Title: Arachidonate--CoA ligase (slc27a1a), Danio rerio

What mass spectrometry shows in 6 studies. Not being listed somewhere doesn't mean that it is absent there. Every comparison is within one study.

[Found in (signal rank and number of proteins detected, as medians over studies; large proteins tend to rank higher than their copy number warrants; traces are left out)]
ventricle | rank 1100 of 5000 (1 study)
atrium | rank 1300 of 5300 (1 study)
PAC2 cells | rank 1900 of 6400 (1 study)
liver | rank 1800 of 5200 (1 study)
larval trunk | rank 3300 of 6800 (1 study)
sperm | rank 2900 of 4700 (1 study)
larva | rank 4100 of 6000 (1 study)

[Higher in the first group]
day 28 (late stationary phase) vs day 4 (early exponential phase) — zebrafish PAC2 embryonic cell line cultured cells — 1.6x (n=3)
day 18 (early stationary phase) vs day 7 (mid-exponential phase) — zebrafish PAC2 embryonic cell line cultured cells — 1.6x (n=3)